== C1h11orf98 (Similar to human chromosome 11 open reading frame 98) in Rattus norvegicus ==

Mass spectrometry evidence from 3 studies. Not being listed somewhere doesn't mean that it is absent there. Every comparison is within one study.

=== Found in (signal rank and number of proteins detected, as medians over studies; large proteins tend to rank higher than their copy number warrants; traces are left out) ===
INS-1 cells	rank 2600 of 5000 (1 study)
INS-1E cells	rank 4300 of 10000 (1 study)
bone marrow mesenchymal stromal cells	rank 4900 of 7300 (1 study)

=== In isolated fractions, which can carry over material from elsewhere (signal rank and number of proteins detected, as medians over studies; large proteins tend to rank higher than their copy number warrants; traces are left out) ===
INS-1E cells, nucleus	rank 1000 of 9300 (1 study)

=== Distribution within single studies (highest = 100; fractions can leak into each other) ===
fractions of INS-1E cells: nucleus 100, membranes 16, whole 12, cytoplasm 3

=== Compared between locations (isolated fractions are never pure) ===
cytoplasm vs total lysate [Rattus norvegicus INS-1E cells]: 5.5x lower (n=3)
nucleus vs total lysate [Rattus norvegicus INS-1E cells]: 8.2x higher (n=3)